Uncharacterized protein C16orf74 (C16orf74) in Homo sapiens

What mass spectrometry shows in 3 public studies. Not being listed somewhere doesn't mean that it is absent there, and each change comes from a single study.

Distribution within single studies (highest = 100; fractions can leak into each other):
HCC1937 cells 100, HCC1187 cells 61, HCC1954 cells 51, HCC70 cells 48, down to SK-BR-3 cells 42
T47D cells 100, HCC1419 cells 49, HCC38 cells 43, HCC1143 cells 39, down to CAL-51 cells 25
COG-LL-402h cells 100, MN-60 cells 89, Kasumi-10 cells 80, TANOUE cells 78, down to TALL-104 cells 32

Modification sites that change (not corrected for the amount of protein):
T44 phosphorylation (Q96GX8): human RPE-1 retinal pigment epithelial cells; DYRK1A(WT)-SFB overexpression vs parental: 1.6× lower (n=4)